**THAP6, THAP domain-containing protein 6 in Homo sapiens**

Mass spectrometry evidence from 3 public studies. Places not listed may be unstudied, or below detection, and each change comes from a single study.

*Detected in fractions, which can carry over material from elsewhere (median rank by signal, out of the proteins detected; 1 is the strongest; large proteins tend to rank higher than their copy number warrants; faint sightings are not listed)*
- cerebrospinal fluid, depleted of abundant proteins — rank 66 of 710 (1 study)

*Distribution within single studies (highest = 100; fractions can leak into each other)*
- RPMI-8402 cells 100, P30-OHKUBO cells 63, MOLT-16 cells 63, ALL-PO cells 60, down to RCH-ACV cells 19

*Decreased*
- human HT-1080 fibrosarcoma cells; RSL3 vs vehicle (DMSO): 1.7× (n=3)